**Mus musculus Gpr183 (G-protein coupled receptor 183)**

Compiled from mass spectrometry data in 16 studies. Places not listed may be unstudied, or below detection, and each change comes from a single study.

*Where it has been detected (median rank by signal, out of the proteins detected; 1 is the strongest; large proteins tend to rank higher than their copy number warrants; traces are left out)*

- naive CD4+ T cells — #2400 of 4200 (2 studies, 2300 to 2500)
- activated B cells — #3400 of 7800 (2 studies, 3100 to 3600)
- γδT17 cells — #3000 of 6100 (1 study)
- activated CD4+ T cells — #2800 of 4400 (1 study)
- lymph node T cells — #4500 of 7000 (1 study)
- B cells — #4500 of 6800 (2 studies, 4200 to 4900)
- CD4+ T cells — #4700 of 7100 (3 studies, 3800 to 5000)
- Th2 cells — #5000 of 7200 (1 study)

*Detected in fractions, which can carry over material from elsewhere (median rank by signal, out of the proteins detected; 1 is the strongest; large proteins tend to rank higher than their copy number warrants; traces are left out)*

- T-cell blasts, T-cell immunological synaptosomes — #250 of 3300 (1 study)
- T-cell blasts, exosomes — #370 of 3100 (1 study)

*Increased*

- primary B cells from mouse lymph nodes, activated in culture | LPS + IL-4 stimulation vs naive | 2.8-fold (n=3)
- primary B cells from mouse lymph nodes, activated in culture | rapamycin vs no rapamycin, both with anti-IgM + anti-CD40 + IL-4 | 1.8-fold (n=3)
- primary B cells from mouse lymph nodes | activated vs naive | 4.2-fold (n=3)
- CD19+ B cells sorted from lymph nodes of adult C57BL/6 mice | LPS and IL-4 (24 h) vs naive | 2.7-fold (n=3)
- B cells purified from lymph nodes of adult C57BL/6 mice | anti-CD40 (40 h) vs naive | 2.3-fold (n=3)
- primary CD4+ T cells from mice transduced with a Foxk1 vector vs primary CD4+ T cells from mice transduced with an empty vector | FOXK1 overexpression vs empty vector, both activated with CD3/CD28 for 24 h | 1.8-fold (n=4)
- primary CD4+ T cells from mice transduced with a Foxk1 vector vs primary CD4+ T cells from mice transduced with an empty vector | FOXK1 overexpression vs empty vector, both activated with CD3/CD28 for 48 h | 2-fold (n=4)
- primary CD4+ T cells from mice transduced with an empty vector | CD3/CD28 activation for 24 h vs non-stimulated, empty vector | 1.7-fold (n=4)
- primary CD4+ T cells from mice transduced with an empty vector | CD3/CD28 activation for 48 h vs non-stimulated, empty vector | 1.9-fold (n=4)

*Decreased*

- naive CD4 T cells from mouse lymph nodes, FACS sorted and activated for 20 h on plate-bound anti-CD3 and anti-CD28 | Cmtr1 conditional knockout vs control | 1.7-fold (n=4)
- splenic CD23+ B cells from mice, purified and stimulated in vitro | TLR9 ligand added vs none, in wild-type B cells stimulated with anti-IgM and anti-CD40 | 3.2-fold (n=4)
- splenic CD23+ B cells from mice, purified and stimulated in vitro | TLR9 ligand added vs none, in Rock1 knockout B cells stimulated with anti-IgM and anti-CD40 | 2.6-fold (n=4)
- B cells purified from lymph nodes of adult C57BL/6 mice | anti-IgM + IL-4 (40 h) vs naive | 1.7-fold (n=3)
- cell-surface proteins captured from mouse M1 myeloid leukemia cells | MARCH1 overexpression vs control vector | 3.1-fold (n=5)
- subcutaneous white adipose tissue of male C57BL/6J mice | cold (5 °C) vs thermoneutral (30 °C), 3 weeks | quantified only in sWAT thermoneutral (n=5)

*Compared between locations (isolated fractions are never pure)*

- Mus musculus T-cell blasts | TIS vs parental cell lysate | quantified only in CD8 TIS (n=3)

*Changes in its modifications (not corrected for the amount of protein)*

- S339 phosphorylation (Q3U6B2): hippocampus of adult male C57BL/6N mice | pilocarpine-induced status epilepticus vs mock treatment, both 4 h after, diazepam given to both | 1.5-fold lower (n=4)